# GRX7 (Monothiol glutaredoxin-7), Saccharomyces cerevisiae [P38068]

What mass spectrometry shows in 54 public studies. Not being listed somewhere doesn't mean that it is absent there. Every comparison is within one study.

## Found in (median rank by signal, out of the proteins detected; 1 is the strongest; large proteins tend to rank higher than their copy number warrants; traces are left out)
cultured cells; #1600 of 3600 (46 studies, middle half 1400 to 1900)
colonies; #1600 of 2500 (1 study)

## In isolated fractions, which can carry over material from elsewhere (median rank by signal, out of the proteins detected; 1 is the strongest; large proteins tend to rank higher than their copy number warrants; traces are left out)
cultured cells, carbonate-washed membranes; #240 of 2900 (1 study)
cultured cells, 24,000 g pellet; #420 of 3400 (1 study)
cultured cells, 12,000 g pellet; #470 of 3600 (1 study)
cultured cells, vacuoles; #470 of 2100 (1 study)
cultured cells, crude membranes; #680 of 3500 (1 study)
cultured cells, 78,000 g pellet; #710 of 2800 (1 study)
cultured cells, vacuolar membrane; #710 of 2600 (1 study)
cultured cells, 6,000 g pellet; #1100 of 4000 (1 study)

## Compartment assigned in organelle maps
Golgi apparatus; yeast cells
golgi apparatus; yeast cells

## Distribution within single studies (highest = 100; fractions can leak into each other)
fractions of cultured cells: carbonate-washed membranes 100, ER membranes, Rtn1 immunoisolation 74, crude membranes 44, whole 17
fractions of cultured cells: 12,000 g pellet 100, 24,000 g pellet 99, 6,000 g pellet 44, 78,000 g pellet 41, down to cytosol 3

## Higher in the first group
tunicamycin (4 h) vs untreated — wild-type Saccharomyces cerevisiae cells grown in SCD medium — 1.8× (n=4)
2 ug/ml tunicamycin (3 h) vs untreated — whole-cell homogenate of Saccharomyces cerevisiae (strain SSY122) cells grown in SCD medium — 1.8× (n=3)

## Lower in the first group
prior heat shock vs no heat shock, 20 h glucose starvation — haploid Saccharomyces cerevisiae cells grown in SCD medium — 2× (n=4)

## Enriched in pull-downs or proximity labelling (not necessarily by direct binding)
Mcm4-GFP pull-down vs untagged control, both untreated — GFP-trap pull-downs from Saccharomyces cerevisiae W303 cells — 2.3× (n=4)
GFP-Mrp17 pull-down vs GFP alone — anti-GFP pull-downs from Saccharomyces cerevisiae cells expressing GFP, induced with galactose for 5 h — quantified only in GFP-Mrp17 (n=4)
V5-Pdr3 pull-down vs untagged control, both under import stress — anti-V5 pull-downs of V5-Pdr3 from W303 yeast cells vs anti-V5 pull-downs from W303 yeast cells (no V5 tag control) — 3.1× (n=2)

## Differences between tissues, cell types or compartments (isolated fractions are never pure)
Elo3-isolated ER membranes vs whole cell lysate — Saccharomyces cerevisiae cells expressing Elo3 bait grown in SCD complete medium — 14× higher (n=3)
Rtn1-isolated ER membranes vs whole cell lysate — Saccharomyces cerevisiae cells expressing Rtn1 bait grown in SCD complete medium — 16× higher (n=3)